## METTL3 (Uncharacterized protein) in Gallus gallus [A0A1L1RJR6]

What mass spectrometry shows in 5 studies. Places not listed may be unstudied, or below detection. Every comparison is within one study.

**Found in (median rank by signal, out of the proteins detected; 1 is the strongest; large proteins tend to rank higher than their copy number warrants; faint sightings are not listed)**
• liver; no. 1500 of 5300 (1 study)
• midbrain; no. 2900 of 5800 (1 study)
• bursa of Fabricius (Gallus gallus with Reticuloendotheliosis virus); no. 2900 of 5600 (1 study)
• chondrogenic micromass culture; no. 3100 of 5900 (1 study)

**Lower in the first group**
• chondrogenic micromass cultures from chicken embryonic limb bud chondroprogenitor cells; day 15 vs day 1 of chondrogenic culture: 1.5× (n=3)

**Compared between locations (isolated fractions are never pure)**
• Gallus gallus embryo cells; migrasomes (collagen) vs cell body: 1.6× lower (n=3)
• Gallus gallus embryo cells; migrasomes (trypsin) vs cell body: 1.6× lower (n=2)